Title: Oryza sativa ACT3 – Actin-3

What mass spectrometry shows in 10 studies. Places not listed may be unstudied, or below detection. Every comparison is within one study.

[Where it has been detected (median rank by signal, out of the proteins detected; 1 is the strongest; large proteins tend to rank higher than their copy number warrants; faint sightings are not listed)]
• anther; rank 28 of 1700 (1 study)
• shoot (Oryza sativa with Rhizoctonia solani); rank 780 of 4300 (1 study)
• shoot; rank 820 of 4300 (1 study)
• leaf; rank 990 of 6200 (7 studies, 290 to 6900)
• seed; rank 1100 of 6000 (1 study)
• seedling; rank 1200 of 4200 (1 study)
• leaf (Oryza sativa with Magnaporthe oryzae); rank 760 of 1600 (1 study)